Title: Abraxas2 Abraxas 2, BRISC complex subunit in Rattus norvegicus

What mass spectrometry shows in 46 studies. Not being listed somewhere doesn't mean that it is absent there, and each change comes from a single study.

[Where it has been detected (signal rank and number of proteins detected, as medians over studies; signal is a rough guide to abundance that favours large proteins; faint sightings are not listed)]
- cultured neuronal cells  #1800 of 6300 (1 study)
- INS-1E cells  #2300 of 10000 (1 study)
- NR8383 cells  #1900 of 6000 (1 study)
- cerebellar white matter  #1800 of 4900 (1 study)
- cerebellum molecular layer  #1900 of 5100 (1 study)
- PC12 cells  #1600 of 3700 (2 studies, 1400 to 1900)
- neurointermediate lobe of pituitary  #2400 of 7400 (2 studies, 2200 to 2600)
- frontal cortex  #2200 of 5800 (2 studies, 2000 to 2500)
- glomerulus  #2600 of 6200 (1 study)
- spinal cord  #2700 of 6700 (2 studies, 2300 to 3100)
- thymus  #2000 of 3800 (1 study)
- cardiac fibroblasts  #1700 of 2800 (1 study)
- cortical neurons  #2300 of 4700 (1 study)
- prostate  #2100 of 3900 (1 study)
- lung  #3000 of 7600 (2 studies, 2900 to 3100)
- kidney tubules  #2700 of 5900 (1 study)
- primitive heart tube  #3000 of 7100 (1 study)
- heart  #2700 of 5500 (4 studies, 2400 to 3300)
- cardiomyocytes  #2200 of 3500 (2 studies, 1800 to 2600)
- liver  #2400 of 3900 (6 studies, 2100 to 3400)
- heart left ventricle  #2300 of 3600 (2 studies, 2000 to 2600)
- hippocampus  #3000 of 5600 (5 studies, 2700 to 3900)
- skeletal muscle  #2400 of 3400 (1 study)
- kidney  #3500 of 7300 (3 studies, 3100 to 4900)
- medial prefrontal cortex  #2800 of 4500 (1 study)
- submandibular gland  #3000 of 4700 (1 study)
- heart primordium  #3700 of 7200 (1 study)
- nucleus accumbens  #3400 of 5900 (2 studies, 3100 to 3700)
- medial amygdala  #3000 of 4500 (1 study)
- trigeminal ganglion  #3200 of 4800 (1 study)
- INS-1 cells  #3300 of 5000 (1 study)
- bone marrow mesenchymal stromal cells  #4200 of 7300 (1 study)

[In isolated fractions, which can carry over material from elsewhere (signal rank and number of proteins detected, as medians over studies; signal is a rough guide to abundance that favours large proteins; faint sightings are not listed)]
- INS-1E cells, cytoplasm  #1200 of 6800 (1 study)

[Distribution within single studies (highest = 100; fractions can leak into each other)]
- fractions of INS-1E cells: cytoplasm 100, whole 35, nucleus 14, membranes 8

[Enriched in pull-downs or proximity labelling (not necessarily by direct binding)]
- AKAP2 immunoprecipitation vs control IgG — anti-AKAP2 immunoprecipitations from primary rat cardiac fibroblasts — quantified only in AKAP2 IP (n=3)

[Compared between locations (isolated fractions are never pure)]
- cytoplasm vs total lysate — Rattus norvegicus INS-1E cells — 2.1× higher (n=3)
- membrane fraction vs total lysate — Rattus norvegicus INS-1E cells — 5.1× lower (n=3)
- nucleus vs total lysate — Rattus norvegicus INS-1E cells — 2.7× lower (n=3)